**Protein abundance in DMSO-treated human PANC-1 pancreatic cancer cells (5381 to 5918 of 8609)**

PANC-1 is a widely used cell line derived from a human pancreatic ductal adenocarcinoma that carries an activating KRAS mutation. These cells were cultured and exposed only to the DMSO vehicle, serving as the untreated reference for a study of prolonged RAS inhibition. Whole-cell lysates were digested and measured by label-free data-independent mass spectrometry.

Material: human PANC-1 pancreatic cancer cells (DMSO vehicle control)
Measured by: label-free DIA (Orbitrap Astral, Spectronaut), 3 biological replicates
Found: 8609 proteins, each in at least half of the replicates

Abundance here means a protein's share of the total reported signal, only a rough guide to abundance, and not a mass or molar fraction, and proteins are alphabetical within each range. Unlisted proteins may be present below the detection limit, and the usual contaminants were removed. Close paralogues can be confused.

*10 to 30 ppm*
ABHD15 [Q6UXT9]
ABTB2 [Q8N961]
ACBD5 [Q5T8D3]
ACTR5 [Q9H9F9]
ACTR8 [Q9H981]
ACYP2 [P14621]
ADCY9 [O60503]
ADGRG6 [Q86SQ4]
ADPRH [P54922]
AFF4 [Q9UHB7]
AFG1L [Q8WV93]
AFTPH [Q6ULP2]
AGAP3 [Q96P47]
AGPAT3 [Q9NRZ7]
AJUBA [Q96IF1]
AK4 [P27144]
AKAP11 [Q9UKA4]
ALG10/ALG10B [Q5BKT4]
ALG11 [Q2TAA5]
ALG9 [Q9H6U8]
ALKBH1 [Q13686]
ALKBH3 [Q96Q83]
ALKBH6 [Q3KRA9]
ALKBH7 [Q9BT30]
AMN1 [Q8IY45]
ANAPC13 [Q9BS18]
ANAPC16 [Q96DE5]
ANKRD16 [Q6P6B7]
ANKRD44 [Q8N8A2]
ANKRD52 [Q8NB46]
ANKRD54 [Q6NXT1]
ANTKMT [Q9BQD7]
AP3S2 [P59780]
AP4E1 [Q9UPM8]
APAF1 [O14727]
APBB2 [Q92870]
APOBEC3B [Q9UH17]
ARB2A [Q8WUF8]
ARHGAP32 [A7KAX9]
ARHGEF10 [O15013]
ARL5B [Q96KC2]
ARRB2 [P32121]
ARSA [P15289]
ASB1 [Q9Y576]
ASB3 [Q9Y575]
ASB6 [Q9NWX5]
ASPHD1 [Q5U4P2]
ATF6 [P18850]
ATF6B [Q99941]
ATG101 [Q9BSB4]
ATP7A [Q04656]
ATP9B [O43861]
AUH [Q13825]
B3GAT3 [O94766]
BAD [Q92934]
BAK1 [Q16611]
BANP [Q8N9N5]
BCAS4 [Q8TDM0]
BCL7C [Q8WUZ0]
BCORL1 [Q5H9F3]
BLM [P54132]
BLTP1 [Q2LD37]
BOD1L1 [Q8NFC6]
BRAP [Q7Z569]
BRD3 [Q15059]
BTBD1 [Q9H0C5]
C12orf57 [Q99622]
C14orf119 [Q9NWQ9]
C18orf21 [Q32NC0]
C19orf12 [Q9NSK7]
C2CD5 [Q86YS7]
C6orf120 [Q7Z4R8]
CAAP1 [Q9H8G2]
CAMSAP1 [Q5T5Y3]
CAPN7 [Q9Y6W3]
CASKIN2 [Q8WXE0]
CASZ1 [Q86V15]
CCDC117 [Q8IWD4]
CCDC32 [Q9BV29]
CCDC92 [Q53HC0]
CCM2 [Q9BSQ5]
CCN2 [P29279]
CCNA2 [P20248]
CCP110 [O43303]
CDC26 [Q8NHZ8]
CDC42BPA [Q5VT25]
CDC42EP2 [O14613]
CDK19 [Q9BWU1]
CDK5RAP1 [Q96SZ6]
CDK8 [P49336]
CDKN2C [P42773]
CELSR2 [Q9HCU4]
CENPI [Q92674]
CENPX [A8MT69]
CEP192 [Q8TEP8]
CEP41 [Q9BYV8]
CERS1 [P27544]
CFAP43 [Q8NDM7]
CGN [Q9P2M7]
CGREF1 [Q99674]
CHD5 [Q8TDI0]
CHFR [Q96EP1]
CIAO3 [Q9H6Q4]
CIC [Q96RK0]
CISD1 [Q9NZ45]
CLK4 [Q9HAZ1]
CMTM4 [Q8IZR5]
CNOT8 [Q9UFF9]
CNPY4 [Q8N129]
COG5 [Q9UP83]
COL26A1 [Q96A83]
COL5A1 [P20908]
COL6A1 [P12109]
COQ7 [Q99807]
COX11 [Q9Y6N1]
COX19 [Q49B96]
CRCP [O75575]
CRELD1 [Q96HD1]
CROT [Q9UKG9]
CSF1 [P09603]
CSNK1E [P49674]
CTNNB1 [P35222]
CTU1 [Q7Z7A3]
CYB561A3 [Q8NBI2]
CYB5R4 [Q7L1T6]
DCAF11 [Q8TEB1]
DCUN1D4 [Q92564]
DENND5A [Q6IQ26]
DERL2 [Q9GZP9]
DHX34 [Q14147]
DIS3L2 [Q8IYB7]
DNAAF2 [Q9NVR5]
DNAI4 [Q5VTH9]
DNAJC1 [Q96KC8]
DNAL1 [Q4LDG9]
DPP7 [Q9UHL4]
DSCC1 [Q9BVC3]
DSG2 [Q14126]
DTL [Q9NZJ0]
DZIP3 [Q86Y13]
EAPP [Q56P03]
EEF2K [O00418]
EHBP1 [Q8NDI1]
EIF4EBP2 [Q13542]
EP300 [Q09472]
EPHB2 [P29323]
ERAP2 [Q6P179]
ERCC4 [Q92889]
ESPL1 [Q14674]
ESS2 [Q96DF8]
EVA1B [Q9NVM1]
EVI5L [Q96CN4]
EYA3 [Q99504]
EZH2 [Q15910]
FAM120C [Q9NX05]
FAM234A [Q9H0X4]
FAM234B [A2RU67]
FAM3A [P98173]
FANCB [Q8NB91]
FANCD2 [Q9BXW9]
FBXL17 [Q9UF56]
FGFR1OP2 [Q9NVK5]
FHOD1 [Q9Y613]
FILIP1L [Q4L180]
FKBPL [Q9UIM3]
FOCAD [Q5VW36]
FOXA2 [Q9Y261]
FPGS [Q05932]
FUT8 [Q9BYC5]
FXN [Q16595]
GAK [O14976]
GALC [P54803]
GALNT10 [Q86SR1]
GBP2 [P32456]
GCA [P28676]
GDAP1 [Q8TB36]
GFER [P55789]
GGA2 [Q9UJY4]
GID4 [Q8IVV7]
GINS1 [Q14691]
GIPC3 [Q8TF64]
GLMP [Q8WWB7]
GLUL [P15104]
GMEB2 [Q9UKD1]
GNPTG [Q9UJJ9]
GON4L [Q3T8J9]
GRN [P28799]
GSKIP [Q9P0R6]
GTF2A1 [P52655]
GTF2H3 [Q13889]
GTPBP6 [O43824]
GXYLT1 [Q4G148]
H1-3 [P16402]
HAUS1 [Q96CS2]
HAUS6 [Q7Z4H7]
HDAC3 [O15379]
HDDC3 [Q8N4P3]
HDGFL3 [Q9Y3E1]
HDHD3 [Q9BSH5]
HEG1 [Q9ULI3]
HFE [Q30201]
HK2 [P52789]
HLCS [P50747]
HMG20B [Q9P0W2]
HMGCR [P04035]
HOXB8 [P17481]
HPD [P32754]
HSDL1 [Q3SXM5]
HSPA12A [O43301]
HTT [P42858]
ICE2 [Q659A1]
IFT122 [Q9HBG6]
IL6ST [P40189]
ING2 [Q9H160]
INPP5D [Q92835]
INTS10 [Q9NVR2]
INTS12 [Q96CB8]
INTS5 [Q6P9B9]
IP6K1 [Q92551]
IQGAP3 [Q86VI3]
IRAK1 [P51617]
IRAK2 [O43187]
IRAK4 [Q9NWZ3]
ISCA1 [Q9BUE6]
ITPK1 [Q13572]
KATNA1 [O75449]
KATNAL1 [Q9BW62]
KBTBD2 [Q8IY47]
KCT2 [Q8NC54]
KDM1B [Q8NB78]
KDM2B [Q8NHM5]
KDM5B [Q9UGL1]
KDM5C [P41229]
KIAA1191 [Q96A73]
KIAA1671 [Q9BY89]
KIF20B [Q96Q89]
KIFAP3 [Q92845]
KMT2C [Q8NEZ4]
KRIT1 [O00522]
L1RE1 [Q9UN81]
LAMA4 [Q16363]
LAMA5 [O15230]
LARP1B [Q659C4]
LATS1 [O95835]
LETMD1 [Q6P1Q0]
LGMN [Q99538]
LIN28B [Q6ZN17]
LLGL1 [Q15334]
LNX2 [Q8N448]
LPCAT4 [Q643R3]
LPGAT1 [Q92604]
LPIN1 [Q14693]
LRRC41 [Q15345]
LRRC8D [Q7L1W4]
LYRM4 [Q9HD34]
LYSMD1 [Q96S90]
MACIR [Q96GV9]
MAD2L1BP [Q15013]
MALSU1 [Q96EH3]
MALT1 [Q9UDY8]
MAN1B1 [Q9UKM7]
MANBAL [Q9NQG1]
MAP7D3 [Q8IWC1]
MAPKAP1 [Q9BPZ7]
MAPKAPK2 [P49137]
MARS2 [Q96GW9]
MAZ [P56270]
MCM3AP [O60318]
MED13 [Q9UHV7]
MED22 [Q15528]
MED30 [Q96HR3]
MEF2D [Q14814]
MEGF8 [Q7Z7M0]
METTL9 [Q9H1A3]
MFSD10 [Q14728]
MFSD4B [Q5TF39]
MGAT1 [P26572]
MICALL1 [Q8N3F8]
MICB [Q29980]
MIF4GD [A9UHW6]
MLLT1 [Q03111]
MLLT11 [Q13015]
MOCS3 [O95396]
MRPL33 [O75394]
MTF2 [Q9Y483]
MTIF3 [Q9H2K0]
MTMR9 [Q96QG7]
MTNAP1 [Q9BSJ5]
MVB12A [Q96EY5]
MYL9 [P24844]
NAA16 [Q6N069]
NACAD [O15069]
NAF1 [Q96HR8]
NCKIPSD [Q9NZQ3]
NCOA3 [Q9Y6Q9]
NCOR1 [O75376]
NDUFA11 [Q86Y39]
NDUFA6 [P56556]
NDUFV3 [P56181]
NEMP1 [O14524]
NF1 [P21359]
NFATC1 [O95644]
NFRKB [Q6P4R8]
NIPA2 [Q8N8Q9]
NKAPD1 [Q6ZUT1]
NOL12 [Q9UGY1]
NOL8 [Q76FK4]
NQO1 [P15559]
NR2F2 [P24468]
NR2F6 [P10588]
NSD1 [Q96L73]
NSD2 [O96028]
NTHL1 [P78549]
OASL [Q15646]
OBI1 [Q5W0B1]
OGFOD2 [Q6N063]
OIP5 [O43482]
ORC1 [Q13415]
OSBPL2 [Q9H1P3]
OTUB2 [Q96DC9]
P3H3 [Q8IVL6]
P4HTM [Q9NXG6]
PARP9 [Q8IXQ6]
PBXIP1 [Q96AQ6]
PCDHGC3 [Q9UN70]
PCMTD1 [Q96MG8]
PCTP [Q9UKL6]
PDE3B [Q13370]
PDF [Q9HBH1]
PDZD8 [Q8NEN9]
PEX16 [Q9Y5Y5]
PGGHG [Q32M88]
PHACTR2 [O75167]
PIAS3 [Q9Y6X2]
PIGK [Q92643]
PIK3CA [P42336]
PISD [Q9UG56]
PKMYT1 [Q99640]
PKP4 [Q99569]
PLA2G15 [Q8NCC3]
PLAU [P00749]
PLCG2 [P16885]
PLCH2 [O75038]
PLSCR1 [O15162]
PLXNA1 [Q9UIW2]
PNMA2 [Q9UL42]
POGLUT2 [Q6UW63]
POLR2F [P61218]
POLR2M [P0CAP2]
POLR3D [P05423]
PPDPF [Q9H3Y8]
PPM1H [Q9ULR3]
PPP1R9B [Q96SB3]
PPP2R2D [Q66LE6]
PRAG1 [Q86YV5]
PRDM10 [Q9NQV6]
PRKCD [Q05655]
PRUNE1 [Q86TP1]
PRUNE2 [Q8WUY3]
PSEN1 [P49768]
PSMG3 [Q9BT73]
PSMG4 [Q5JS54]
PTAR1 [Q7Z6K3]
PTPRA [P18433]
PTPRK [Q15262]
PVR [P15151]
PXK [Q7Z7A4]
QSER1 [Q2KHR3]
R3HDM1 [Q15032]
RAB24 [Q969Q5]
RAB27A [P51159]
RAB33B [Q9H082]
RAB40C [Q96S21]
RAB4B [P61018]
RABL2A/RABL2B [Q9UBK7]
RAD54B [Q9Y620]
RALGAPB [Q86X10]
RAP1A [P62834]
RASA2 [Q15283]
RASL11A [Q6T310]
RASSF3 [Q86WH2]
RB1CC1 [Q8TDY2]
RBM38 [Q9H0Z9]
RC3H1 [Q5TC82]
RCE1 [Q9Y256]
RECQL5 [O94762]
RETSAT [Q6NUM9]
RGS20 [O76081]
RHOF [Q9HBH0]
RICTOR [Q6R327]
RILP [Q96NA2]
RINT1 [Q6NUQ1]
RIPK4 [P57078]
RNASET2 [O00584]
RNF41 [Q9H4P4]
RNF5 [Q99942]
RPAP2 [Q8IXW5]
RPIA [P49247]
RPP21 [Q9H633]
RPS6KB1 [P23443]
RREB1 [Q92766]
RSBN1 [Q5VWQ0]
RUSC1 [Q9BVN2]
SAMD1 [Q6SPF0]
SAP130 [Q9H0E3]
SAP30L [Q9HAJ7]
SARM1 [Q6SZW1]
SBNO2 [Q9Y2G9]
SCARB1 [Q8WTV0]
SDK1 [Q7Z5N4]
SDSL [Q96GA7]
SEC14L1 [Q92503]
SELENOM [Q8WWX9]
SEMA4C [Q9C0C4]
SETD7 [Q8WTS6]
SFT2D3 [Q587I9]
SIDT2 [Q8NBJ9]
SLC25A15 [Q9Y619]
SLC25A33 [Q9BSK2]
SLC30A5 [Q8TAD4]
SLC35A1 [P78382]
SLC35F6 [Q8N357]
SLC37A4 [O43826]
SLC39A11 [Q8N1S5]
SLC7A6 [Q92536]
SLC9A7 [Q96T83]
SLMAP [Q14BN4]
SMC5 [Q8IY18]
SMG5 [Q9UPR3]
SMIM26 [A0A096LP01]
SMURF2 [Q9HAU4]
SMYD2 [Q9NRG4]
SNX18 [Q96RF0]
SNX33 [Q8WV41]
SOD2 [P04179]
SOS1 [Q07889]
SPA17 [Q15506]
SPNS1 [Q9H2V7]
SPRYD7 [Q5W111]
SPTY2D1 [Q68D10]
SREK1IP1 [Q8N9Q2]
SRGAP1 [Q7Z6B7]
STAT6 [P42226]
STIM2 [Q9P246]
STK11 [Q15831]
STN1 [Q9H668]
SUPT7L [O94864]
SYNGR1 [O43759]
SYNGR3 [O43761]
SYNJ1 [O43426]
SYNPO [Q8N3V7]
TANC2 [Q9HCD6]
TANK [Q92844]
TBPL1 [P62380]
TCF20 [Q9UGU0]
TDP1 [Q9NUW8]
TDRKH [Q9Y2W6]
TEX30 [Q5JUR7]
TFAP2A [P05549]
TFPT [P0C1Z6]
TGIF1 [Q15583]
THAP11 [Q96EK4]
THNSL1 [Q8IYQ7]
THTPA [Q9BU02]
THY1 [P04216]
TIMM10B [Q9Y5J6]
TIMM22 [Q9Y584]
TMED8 [Q6PL24]
TMEM126B [Q8IUX1]
TMEM128 [Q5BJH2]
TMEM132A [Q24JP5]
TMEM237 [Q96Q45]
TMEM258 [P61165]
TMEM38B [Q9NVV0]
TMEM51 [Q9NW97]
TMEM68 [Q96MH6]
TMEM9 [Q9P0T7]
TNFRSF10A [O00220]
TPRN [Q4KMQ1]
TRAF1 [Q13077]
TRAF3IP2 [O43734]
TRAF6 [Q9Y4K3]
TRAF7 [Q6Q0C0]
TRAPPC10 [P48553]
TRIM16 [O95361]
TRIM2 [Q9C040]
TRIM32 [Q13049]
TRIM4 [Q9C037]
TRMT61B [Q9BVS5]
TRPS1 [Q9UHF7]
TRPT1 [Q86TN4]
TTC13 [Q8NBP0]
TTL [Q8NG68]
TUBE1 [Q9UJT0]
TUBGCP4 [Q9UGJ1]
TVP23B [Q9NYZ1]
TWNK [Q96RR1]
TXNDC15 [Q96J42]
TYK2 [P29597]
UBE2B [P63146]
UBE2L6 [O14933]
UBP1 [Q9NZI7]
UBTD1 [Q9HAC8]
UBXN2A [P68543]
UGGT2 [Q9NYU1]
ULK3 [Q6PHR2]
UNC119 [Q13432]
USP25 [Q9UHP3]
USP33 [Q8TEY7]
USP40 [Q9NVE5]
UTP23 [Q9BRU9]
VPS13A [Q96RL7]
VPS54 [Q9P1Q0]
WARS2 [Q9UGM6]
WDR35 [Q9P2L0]
WDR48 [Q8TAF3]
WDR54 [Q9H977]
WDR83 [Q9BRX9]
WDSUB1 [Q8N9V3]
WIPF1 [O43516]
YEATS4 [O95619]
ZBTB4 [Q9P1Z0]
ZCCHC7 [Q8N3Z6]
ZCRB1 [Q8TBF4]
ZDHHC17 [Q8IUH5]
ZDHHC4 [Q9NPG8]
ZDHHC5 [Q9C0B5]
ZER1 [Q7Z7L7]
ZFAND1 [Q8TCF1]
ZFAND2B [Q8WV99]
ZFAND3 [Q9H8U3]
ZFP36L2 [P47974]
ZNF185 [O15231]
ZNF264 [O43296]
ZNF446 [Q9NWS9]
ZNF592 [Q92610]
ZNF595 [Q8IYB9]
ZNFX1 [Q9P2E3]